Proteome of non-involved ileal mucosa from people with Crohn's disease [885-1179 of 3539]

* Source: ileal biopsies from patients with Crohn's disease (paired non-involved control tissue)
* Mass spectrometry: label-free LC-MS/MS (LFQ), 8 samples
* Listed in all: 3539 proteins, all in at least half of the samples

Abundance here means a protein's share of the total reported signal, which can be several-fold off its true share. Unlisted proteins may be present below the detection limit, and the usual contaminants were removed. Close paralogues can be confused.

| gene | protein | abundance (%) | detected in |
| --- | --- | --- | --- |
| ABHD14B | Putative protein-lysine deacylase ABHD14B | 0.015 | 8/8 |
| FAM120A | Constitutive coactivator of PPAR-gamma-like protein 1 | 0.015 | 8/8 |
| COX5A | Cytochrome c oxidase subunit 5A, mitochondrial | 0.015 | 8/8 |
| IDH3B | Isocitrate dehydrogenase [NAD] subunit beta, mitochondrial | 0.015 | 8/8 |
| PARVA | Alpha-parvin | 0.015 | 8/8 |
| HNRNPH3 | Heterogeneous nuclear ribonucleoprotein H3 | 0.015 | 8/8 |
| PGM2 | Phosphopentomutase | 0.015 | 8/8 |
| TFF3 | Trefoil factor 3 | 0.015 | 8/8 |
| SH3BGRL | Adapter SH3BGRL | 0.015 | 8/8 |
| GFUS | GDP-L-fucose synthase | 0.015 | 8/8 |
| MAPK3 | Mitogen-activated protein kinase 3 | 0.015 | 8/8 |
| EIF6 | Eukaryotic translation initiation factor 6 | 0.015 | 8/8 |
| PREP | Prolyl endopeptidase | 0.015 | 8/8 |
| PAICS | Bifunctional phosphoribosylaminoimidazole carboxylase/phosphoribosylaminoimidazole succinocarboxamide synthetase | 0.015 | 8/8 |
| TRAP1 | Heat shock protein 75 kDa, mitochondrial | 0.015 | 8/8 |
| RAB14 | Ras-related protein Rab-14 | 0.014 | 8/8 |
| PSMD2 | 26S proteasome non-ATPase regulatory subunit 2 | 0.014 | 8/8 |
| PSMA2 | Proteasome subunit alpha type-2 | 0.014 | 8/8 |
| DNAJB11 | DnaJ homolog subfamily B member 11 | 0.014 | 8/8 |
| PSMD11 | 26S proteasome non-ATPase regulatory subunit 11 | 0.014 | 8/8 |
| PSMD3 | 26S proteasome non-ATPase regulatory subunit 3 | 0.014 | 8/8 |
| RPS21 | Small ribosomal subunit protein eS21 | 0.014 | 8/8 |
| NID2 | Nidogen-2 | 0.014 | 8/8 |
| MTPN | Myotrophin | 0.014 | 8/8 |
| IARS2 | Isoleucine--tRNA ligase, mitochondrial | 0.014 | 8/8 |
| CYFIP1 | Cytoplasmic FMR1-interacting protein 1 | 0.014 | 8/8 |
| SSBP1 | Single-stranded DNA-binding protein, mitochondrial | 0.014 | 8/8 |
| COL14A1 | Collagen alpha-1(XIV) chain | 0.014 | 8/8 |
| HARS1 | Histidine--tRNA ligase, cytoplasmic | 0.014 | 8/8 |
| APMAP | Adipocyte plasma membrane-associated protein | 0.014 | 8/8 |
| SFXN3 | Sideroflexin-3 | 0.014 | 8/8 |
| TFG | Protein TFG | 0.014 | 8/8 |
| PLA2G2A | Phospholipase A2, membrane associated | 0.014 | 8/8 |
| EIF3L | Eukaryotic translation initiation factor 3 subunit L | 0.014 | 8/8 |
| LXN | Latexin | 0.014 | 8/8 |
| PLG | Plasminogen | 0.014 | 8/8 |
| PRPF8 | Pre-mRNA-processing-splicing factor 8 | 0.014 | 8/8 |
| NDUFV2 | NADH dehydrogenase [ubiquinone] flavoprotein 2, mitochondrial | 0.014 | 8/8 |
| DCTN2 | Dynactin subunit 2 | 0.014 | 8/8 |
| PPP2CB/PPP2CA | Serine/threonine-protein phosphatase 2A catalytic subunit beta isoform | 0.014 | 8/8 |
| MAT2A | S-adenosylmethionine synthase isoform type-2 | 0.014 | 8/8 |
| F13A1 | Coagulation factor XIII A chain | 0.014 | 8/8 |
| PYGB | Glycogen phosphorylase, brain form | 0.014 | 8/8 |
| LYN | Tyrosine-protein kinase Lyn | 0.014 | 8/8 |
| SSR1 | Translocon-associated protein subunit alpha | 0.014 | 8/8 |
| RUVBL2 | RuvB-like 2 | 0.014 | 8/8 |
| SF3B3 | Splicing factor 3B subunit 3 | 0.014 | 8/8 |
| RPL15 | Large ribosomal subunit protein eL15 | 0.014 | 8/8 |
| EIF4G1 | Eukaryotic translation initiation factor 4 gamma 1 | 0.014 | 8/8 |
| CTSS | Cathepsin S | 0.014 | 8/8 |
| CYP3A4 | Cytochrome P450 3A4 | 0.014 | 8/8 |
| EIF4A2 | Eukaryotic initiation factor 4A-II | 0.013 | 8/8 |
| NIT2 | Omega-amidase NIT2 | 0.013 | 8/8 |
| PKP2 | Plakophilin-2 | 0.013 | 8/8 |
| KNG1 | Kininogen-1 | 0.013 | 8/8 |
| LGALS2 | Galectin-2 | 0.013 | 8/8 |
| ERO1A | ERO1-like protein alpha | 0.013 | 8/8 |
| PMM2 | Phosphomannomutase 2 | 0.013 | 8/8 |
| AFG3L2 | Mitochondrial inner membrane m-AAA protease component AFG3L2 | 0.013 | 8/8 |
| AIMP1 | Aminoacyl tRNA synthase complex-interacting multifunctional protein 1 | 0.013 | 8/8 |
| TPP1 | Tripeptidyl-peptidase 1 | 0.013 | 8/8 |
| EIF3D | Eukaryotic translation initiation factor 3 subunit D | 0.013 | 8/8 |
| HMGCL | Hydroxymethylglutaryl-CoA lyase, mitochondrial | 0.013 | 8/8 |
| RPL18A | Large ribosomal subunit protein eL20 | 0.013 | 8/8 |
| AKAP12 | A-kinase anchor protein 12 | 0.013 | 8/8 |
| FKBP3 | Peptidyl-prolyl cis-trans isomerase FKBP3 | 0.013 | 8/8 |
| RBM47 | RNA-binding protein 47 | 0.013 | 8/8 |
| MYO18A | Unconventional myosin-XVIIIa | 0.013 | 8/8 |
| VARS1 | Valine--tRNA ligase | 0.013 | 8/8 |
| NDUFS3 | NADH dehydrogenase [ubiquinone] iron-sulfur protein 3, mitochondrial | 0.013 | 8/8 |
| PGRMC2 | Membrane-associated progesterone receptor component 2 | 0.013 | 8/8 |
| VAT1 | Synaptic vesicle membrane protein VAT-1 homolog | 0.013 | 8/8 |
| EIF4A3 | Eukaryotic initiation factor 4A-III | 0.013 | 8/8 |
| SUCLA2 | Succinate--CoA ligase [ADP-forming] subunit beta, mitochondrial | 0.013 | 8/8 |
| HEXB | Beta-hexosaminidase subunit beta | 0.013 | 8/8 |
| MTDH | Protein LYRIC | 0.013 | 8/8 |
| PACSIN2 | Protein kinase C and casein kinase substrate in neurons protein 2 | 0.013 | 8/8 |
| RPL13A/RPL13AP3 | Large ribosomal subunit protein uL13 | 0.013 | 8/8 |
| MYO7B | Unconventional myosin-VIIb | 0.013 | 8/8 |
| ERLIN2 | Erlin-2 | 0.013 | 8/8 |
| NDUFA9 | NADH dehydrogenase [ubiquinone] 1 alpha subcomplex subunit 9, mitochondrial | 0.013 | 8/8 |
| SLC3A1 | Amino acid transporter heavy chain SLC3A1 | 0.013 | 8/8 |
| RBBP4 | Histone-binding protein RBBP4 | 0.013 | 8/8 |
| REEP5 | Receptor expression-enhancing protein 5 | 0.013 | 8/8 |
| KHDRBS1 | KH domain-containing, RNA-binding, signal transduction-associated protein 1 | 0.013 | 8/8 |
| GLO1 | Lactoylglutathione lyase | 0.013 | 8/8 |
| PSMC3 | 26S proteasome regulatory subunit 6A | 0.013 | 8/8 |
| IMPA1 | Inositol monophosphatase 1 | 0.013 | 8/8 |
| STK24 | Serine/threonine-protein kinase 24 | 0.013 | 8/8 |
| CYB5B | Cytochrome b5 type B | 0.013 | 8/8 |
| SMC3 | Structural maintenance of chromosomes protein 3 | 0.013 | 8/8 |
| FTL | Ferritin light chain | 0.013 | 8/8 |
| CDC37 | Hsp90 co-chaperone Cdc37 | 0.013 | 8/8 |
| SF3A1 | Splicing factor 3A subunit 1 | 0.013 | 8/8 |
| PPP1R12A | Protein phosphatase 1 regulatory subunit 12A | 0.012 | 8/8 |
| SLC4A1 | Band 3 anion transport protein | 0.012 | 8/8 |
| ATP1B3 | Sodium/potassium-transporting ATPase subunit beta-3 | 0.012 | 8/8 |
| TPD52L2 | Tumor protein D54 | 0.012 | 8/8 |
| APOA2 | Apolipoprotein A-II | 0.012 | 8/8 |
| SPINK4 | Serine protease inhibitor Kazal-type 4 | 0.012 | 6/8 |
| PAFAH1B1 | Platelet-activating factor acetylhydrolase IB subunit beta | 0.012 | 8/8 |
| NDUFA10 | NADH dehydrogenase [ubiquinone] 1 alpha subcomplex subunit 10, mitochondrial | 0.012 | 8/8 |
| PNPO | Pyridoxine-5'-phosphate oxidase | 0.012 | 8/8 |
| OTUB1 | Ubiquitin thioesterase OTUB1 | 0.012 | 8/8 |
| ECI1 | Enoyl-CoA delta isomerase 1, mitochondrial | 0.012 | 8/8 |
| ILF2 | Interleukin enhancer-binding factor 2 | 0.012 | 8/8 |
| ASL | Argininosuccinate lyase | 0.012 | 8/8 |
| MTCH2 | Mitochondrial carrier homolog 2 | 0.012 | 8/8 |
| KCTD12 | BTB/POZ domain-containing protein KCTD12 | 0.012 | 8/8 |
| RPL19 | Large ribosomal subunit protein eL19 | 0.012 | 8/8 |
| STT3A | Dolichyl-diphosphooligosaccharide--protein glycosyltransferase subunit STT3A | 0.012 | 8/8 |
| CMAS | N-acylneuraminate cytidylyltransferase | 0.012 | 8/8 |
| NDUFA5 | NADH dehydrogenase [ubiquinone] 1 alpha subcomplex subunit 5 | 0.012 | 8/8 |
| IDH3G | Isocitrate dehydrogenase [NAD] subunit gamma, mitochondrial | 0.012 | 8/8 |
| FERMT3 | Fermitin family homolog 3 | 0.012 | 8/8 |
| LRRFIP1 | Leucine-rich repeat flightless-interacting protein 1 | 0.012 | 8/8 |
| PSMD1 | 26S proteasome non-ATPase regulatory subunit 1 | 0.012 | 8/8 |
| ATP6V1B2 | V-type proton ATPase subunit B, brain isoform | 0.012 | 8/8 |
| GLG1 | Golgi apparatus protein 1 | 0.012 | 8/8 |
| ASPN | Asporin | 0.012 | 8/8 |
| NSFL1C | NSFL1 cofactor p47 | 0.012 | 8/8 |
| APEH | Acylamino-acid-releasing enzyme | 0.012 | 8/8 |
| PML | Protein PML | 0.012 | 8/8 |
| NDUFA4 | Cytochrome c oxidase subunit NDUFA4 | 0.012 | 8/8 |
| PSMB9 | Proteasome subunit beta type-9 | 0.012 | 8/8 |
| CAMK2D | Calcium/calmodulin-dependent protein kinase type II subunit delta | 0.012 | 8/8 |
| HINT1 | Adenosine 5'-monophosphoramidase HINT1 | 0.012 | 8/8 |
| STMN1 | Stathmin | 0.012 | 8/8 |
| SNU13 | NHP2-like protein 1 | 0.012 | 8/8 |
| S100A4 | Protein S100-A4 | 0.012 | 8/8 |
| STOML2 | Stomatin-like protein 2, mitochondrial | 0.012 | 8/8 |
| GSDMB | Gasdermin-B | 0.012 | 8/8 |
| GNB2 | Guanine nucleotide-binding protein G(I)/G(S)/G(T) subunit beta-2 | 0.012 | 8/8 |
| RAB10 | Ras-related protein Rab-10 | 0.012 | 8/8 |
| DEK | Protein DEK | 0.012 | 8/8 |
| MAPRE1 | Microtubule-associated protein RP/EB family member 1 | 0.012 | 8/8 |
| TPR | Nucleoprotein TPR | 0.012 | 8/8 |
| TMT1B | Thiol S-methyltransferase TMT1B | 0.012 | 8/8 |
| PSMD13 | 26S proteasome non-ATPase regulatory subunit 13 | 0.012 | 8/8 |
| MAT2B | Methionine adenosyltransferase 2 subunit beta | 0.012 | 8/8 |
| CLTB | Clathrin light chain B | 0.012 | 8/8 |
| PUF60 | Poly(U)-binding-splicing factor PUF60 | 0.012 | 8/8 |
| PARP4 | Protein mono-ADP-ribosyltransferase PARP4 | 0.012 | 8/8 |
| FDPS | Farnesyl pyrophosphate synthase | 0.012 | 8/8 |
| HPCAL1 | Hippocalcin-like protein 1 | 0.012 | 8/8 |
| FKBP4 | Peptidyl-prolyl cis-trans isomerase FKBP4 | 0.012 | 8/8 |
| APRT | Adenine phosphoribosyltransferase | 0.012 | 8/8 |
| PCBP2 | Poly(rC)-binding protein 2 | 0.012 | 8/8 |
| NES | Nestin | 0.012 | 8/8 |
| TRIM25 | E3 ubiquitin/ISG15 ligase TRIM25 | 0.012 | 8/8 |
| MYO5B | Unconventional myosin-Vb | 0.012 | 8/8 |
| NDUFA8 | NADH dehydrogenase [ubiquinone] 1 alpha subcomplex subunit 8 | 0.012 | 8/8 |
| MAPK1 | Mitogen-activated protein kinase 1 | 0.011 | 8/8 |
| ACTR1B | Beta-centractin | 0.011 | 8/8 |
| NUCB2 | Nucleobindin-2 | 0.011 | 8/8 |
| PDHA1 | Pyruvate dehydrogenase E1 component subunit alpha, somatic form, mitochondrial | 0.011 | 8/8 |
| TSN | Translin | 0.011 | 8/8 |
| UQCR10 | Cytochrome b-c1 complex subunit 9 | 0.011 | 8/8 |
| SF3B2 | Splicing factor 3B subunit 2 | 0.011 | 8/8 |
| COL4A2 | Collagen alpha-2(IV) chain | 0.011 | 8/8 |
| RUVBL1 | RuvB-like 1 | 0.011 | 8/8 |
| DSTN | Destrin | 0.011 | 8/8 |
| NDUFA7 | NADH dehydrogenase [ubiquinone] 1 alpha subcomplex subunit 7 | 0.011 | 8/8 |
| VAPB | Vesicle-associated membrane protein-associated protein B/C | 0.011 | 8/8 |
| NDUFA13 | NADH dehydrogenase [ubiquinone] 1 alpha subcomplex subunit 13 | 0.011 | 8/8 |
| B2M | Beta-2-microglobulin | 0.011 | 7/8 |
| TXNDC17 | Thioredoxin domain-containing protein 17 | 0.011 | 8/8 |
| VDAC3 | Non-selective voltage-gated ion channel VDAC3 | 0.011 | 8/8 |
| PRKAR2A | cAMP-dependent protein kinase type II-alpha regulatory subunit | 0.011 | 8/8 |
| ITGB2 | Integrin beta-2 | 0.011 | 8/8 |
| CYP27A1 | Sterol 26-hydroxylase, mitochondrial | 0.011 | 8/8 |
| FKBP2 | Peptidyl-prolyl cis-trans isomerase FKBP2 | 0.011 | 7/8 |
| TMED10 | Transmembrane emp24 domain-containing protein 10 | 0.011 | 8/8 |
| RPS24 | Small ribosomal subunit protein eS24 | 0.011 | 8/8 |
| GOLGB1 | Golgin subfamily B member 1 | 0.011 | 8/8 |
| ORM2 | Alpha-1-acid glycoprotein 2 | 0.011 | 8/8 |
| GDI1 | Rab GDP dissociation inhibitor alpha | 0.011 | 8/8 |
| NPC2 | NPC intracellular cholesterol transporter 2 | 0.011 | 8/8 |
| ITIH2 | Inter-alpha-trypsin inhibitor heavy chain H2 | 0.011 | 8/8 |
| GSTM3 | Glutathione S-transferase Mu 3 | 0.011 | 8/8 |
| PCCB | Propionyl-CoA carboxylase beta chain, mitochondrial | 0.011 | 8/8 |
| UBA6 | Ubiquitin-like modifier-activating enzyme 6 | 0.011 | 8/8 |
| ATL3 | Atlastin-3 | 0.011 | 8/8 |
| CYRIB | CYFIP-related Rac1 interactor B | 0.011 | 8/8 |
| PSMC1 | 26S proteasome regulatory subunit 4 | 0.011 | 8/8 |
| CTTNBP2NL | CTTNBP2 N-terminal-like protein | 0.011 | 8/8 |
| ANXA3 | Annexin A3 | 0.011 | 8/8 |
| BUB3 | Mitotic checkpoint protein BUB3 | 0.011 | 8/8 |
| FBL | rRNA 2'-O-methyltransferase fibrillarin | 0.011 | 8/8 |
| DUSP23 | Dual specificity protein phosphatase 23 | 0.011 | 7/8 |
| GLIPR2 | Golgi-associated plant pathogenesis-related protein 1 | 0.011 | 8/8 |
| TAP1 | Antigen peptide transporter 1 | 0.011 | 8/8 |
| S100A14 | Protein S100-A14 | 0.011 | 8/8 |
| XPO1 | Exportin-1 | 0.011 | 8/8 |
| DHX15 | ATP-dependent RNA helicase DHX15 | 0.011 | 8/8 |
| PGM5 | Phosphoglucomutase-like protein 5 | 0.011 | 8/8 |
| SURF4 | Surfeit locus protein 4 | 0.011 | 8/8 |
| SEC61A1 | Protein transport protein Sec61 subunit alpha isoform 1 | 0.011 | 8/8 |
| COL18A1 | Collagen alpha-1(XVIII) chain | 0.011 | 8/8 |
| API5 | Apoptosis inhibitor 5 | 0.011 | 8/8 |
| OLA1 | Obg-like ATPase 1 | 0.011 | 8/8 |
| SLC25A13 | Electrogenic aspartate/glutamate antiporter SLC25A13, mitochondrial | 0.011 | 8/8 |
| CTSA | Lysosomal protective protein | 0.011 | 8/8 |
| SBDS | Ribosome maturation protein SBDS | 0.01 | 8/8 |
| PSMC5 | 26S proteasome regulatory subunit 8 | 0.01 | 8/8 |
| PRMT1 | Protein arginine N-methyltransferase 1 | 0.01 | 8/8 |
| PSMC4 | 26S proteasome regulatory subunit 6B | 0.01 | 8/8 |
| EIF4H | Eukaryotic translation initiation factor 4H | 0.01 | 8/8 |
| NIT1 | Deaminated glutathione amidase | 0.01 | 8/8 |
| COL3A1 | Collagen alpha-1(III) chain | 0.01 | 8/8 |
| GLYR1 | Cytokine-like nuclear factor N-PAC | 0.01 | 8/8 |
| NUP214 | Nuclear pore complex protein Nup214 | 0.01 | 6/8 |
| HPRT1 | Hypoxanthine-guanine phosphoribosyltransferase | 0.01 | 8/8 |
| PSMD6 | 26S proteasome non-ATPase regulatory subunit 6 | 0.01 | 8/8 |
| PDLIM7 | PDZ and LIM domain protein 7 | 0.01 | 8/8 |
| U2AF2 | Splicing factor U2AF 65 kDa subunit | 0.01 | 7/8 |
| F2 | Prothrombin | 0.01 | 8/8 |
| CD81 | CD81 antigen | 0.01 | 8/8 |
| GART | Trifunctional purine biosynthetic protein adenosine-3 | 0.01 | 8/8 |
| EIF1/EIF1B | Eukaryotic translation initiation factor 1 | 0.01 | 8/8 |
| SSR4 | Translocon-associated protein subunit delta | 0.01 | 8/8 |
| RPL21 | Large ribosomal subunit protein eL21 | 0.01 | 8/8 |
| CPVL | Probable serine carboxypeptidase CPVL | 0.01 | 8/8 |
| PSMB4 | Proteasome subunit beta type-4 | 0.01 | 8/8 |
| GRB2 | Growth factor receptor-bound protein 2 | 0.01 | 8/8 |
| LARS1 | Leucine--tRNA ligase, cytoplasmic | 0.01 | 8/8 |
| CRIP2 | Cysteine-rich protein 2 | 0.01 | 8/8 |
| RANBP1 | Ran-specific GTPase-activating protein | 0.01 | 8/8 |
| LRP1 | Prolow-density lipoprotein receptor-related protein 1 | 0.01 | 8/8 |
| TAP2 | Antigen peptide transporter 2 | 0.01 | 8/8 |
| TBCA | Tubulin-specific chaperone A | 0.01 | 8/8 |
| CSDE1 | Cold shock domain-containing protein E1 | 0.01 | 8/8 |
| UBE2L3 | Ubiquitin-conjugating enzyme E2 L3 | 0.01 | 8/8 |
| SNX1 | Sorting nexin-1 | 0.01 | 8/8 |
| DDX6 | Probable ATP-dependent RNA helicase DDX6 | 0.01 | 8/8 |
| TOP1 | DNA topoisomerase 1 | 0.01 | 8/8 |
| LRBA | Lipopolysaccharide-responsive and beige-like anchor protein | 0.01 | 8/8 |
| PPM1A | Protein phosphatase 1A | 0.01 | 8/8 |
| ACSS1 | Acetyl-coenzyme A synthetase 2-like, mitochondrial | 0.0099 | 8/8 |
| NAALADL1 | Aminopeptidase NAALADL1 | 0.0099 | 8/8 |
| COL12A1 | Collagen alpha-1(XII) chain | 0.0099 | 8/8 |
| STRAP | Serine-threonine kinase receptor-associated protein | 0.0099 | 8/8 |
| PITPNA | Phosphatidylinositol transfer protein alpha isoform | 0.0099 | 8/8 |
| FBLN1 | Fibulin-1 | 0.0099 | 8/8 |
| SEC24C | Protein transport protein Sec24C | 0.0099 | 8/8 |
| RPL35A | Large ribosomal subunit protein eL33 | 0.0099 | 8/8 |
| PPP1R7 | Protein phosphatase 1 regulatory subunit 7 | 0.0098 | 8/8 |
| SLC25A20 | Mitochondrial carnitine/acylcarnitine carrier protein | 0.0098 | 8/8 |
| UGT1A10/UGT1A7 | UDP-glucuronosyltransferase 1A10 | 0.0098 | 8/8 |
| SEC24D | Protein transport protein Sec24D | 0.0098 | 8/8 |
| NUDC | Nuclear migration protein nudC | 0.0098 | 8/8 |
| SLIRP | SRA stem-loop-interacting RNA-binding protein, mitochondrial | 0.0098 | 8/8 |
| CNP | 2',3'-cyclic-nucleotide 3'-phosphodiesterase | 0.0098 | 8/8 |
| SCARB2 | Lysosome membrane protein 2 | 0.0097 | 8/8 |
| CDHR2 | Cadherin-related family member 2 | 0.0097 | 8/8 |
| GNAS | Guanine nucleotide-binding protein G(s) subunit alpha isoforms short | 0.0097 | 8/8 |
| SRSF7 | Serine/arginine-rich splicing factor 7 | 0.0097 | 8/8 |
| ATP5MG | ATP synthase F(0) complex subunit g, mitochondrial | 0.0097 | 8/8 |
| SHMT2 | Serine hydroxymethyltransferase, mitochondrial | 0.0097 | 8/8 |
| SORD | Sorbitol dehydrogenase | 0.0097 | 8/8 |
| GPX1 | Glutathione peroxidase 1 | 0.0097 | 8/8 |
| HLA-DPA1 | HLA class II histocompatibility antigen, DP alpha 1 chain | 0.0096 | 8/8 |
| ATP2B1 | Plasma membrane calcium-transporting ATPase 1 | 0.0096 | 8/8 |
| PAK2 | Serine/threonine-protein kinase PAK 2 | 0.0096 | 8/8 |
| VWA5A | von Willebrand factor A domain-containing protein 5A | 0.0096 | 8/8 |
| AADAC | Arylacetamide deacetylase | 0.0096 | 8/8 |
| NAGK | N-acetyl-D-glucosamine kinase | 0.0096 | 8/8 |
| LONP1 | Lon protease homolog, mitochondrial | 0.0096 | 8/8 |
| HSD17B2 | 17-beta-hydroxysteroid dehydrogenase type 2 | 0.0095 | 8/8 |
| RTRAF | RNA transcription, translation and transport factor protein | 0.0095 | 8/8 |
| UQCRQ | Cytochrome b-c1 complex subunit 8 | 0.0095 | 7/8 |
| MESD | LRP chaperone MESD | 0.0095 | 8/8 |
| TPT1 | Translationally-controlled tumor protein | 0.0095 | 8/8 |
| ACSF2 | Medium-chain acyl-CoA ligase ACSF2, mitochondrial | 0.0095 | 8/8 |
| USH1C | Harmonin | 0.0095 | 8/8 |
| UPF1 | Regulator of nonsense transcripts 1 | 0.0094 | 8/8 |
| S100A13 | Protein S100-A13 | 0.0094 | 8/8 |
| ACIN1 | Apoptotic chromatin condensation inducer in the nucleus | 0.0094 | 8/8 |
| CORO2A | Coronin-2A | 0.0094 | 8/8 |
| AKR1B1 | Aldo-keto reductase family 1 member B1 | 0.0094 | 8/8 |
| ILK | Scaffold protein ILK | 0.0093 | 8/8 |
| NOP56 | Nucleolar protein 56 | 0.0093 | 8/8 |
| TNS1 | Tensin-1 | 0.0093 | 8/8 |
| TMCC3 | Transmembrane and coiled-coil domain protein 3 | 0.0093 | 8/8 |
| GFM1 | Elongation factor G, mitochondrial | 0.0093 | 8/8 |
| GOLIM4 | Golgi integral membrane protein 4 | 0.0092 | 8/8 |
| SFXN1 | Sideroflexin-1 | 0.0092 | 8/8 |
| LAD1 | Ladinin-1 | 0.0092 | 8/8 |
| GGT5 | Glutathione hydrolase 5 proenzyme | 0.0092 | 8/8 |
| MYH10 | Myosin-10 | 0.0092 | 8/8 |
| PCYT1A | Choline-phosphate cytidylyltransferase A | 0.0092 | 8/8 |
| LUZP1 | Leucine zipper protein 1 | 0.0092 | 8/8 |
| RPL38 | Large ribosomal subunit protein eL38 | 0.0091 | 8/8 |
| UCHL1 | Ubiquitin carboxyl-terminal hydrolase isozyme L1 | 0.0091 | 8/8 |
| UBE2V1 | Ubiquitin-conjugating enzyme E2 variant 1 | 0.0091 | 8/8 |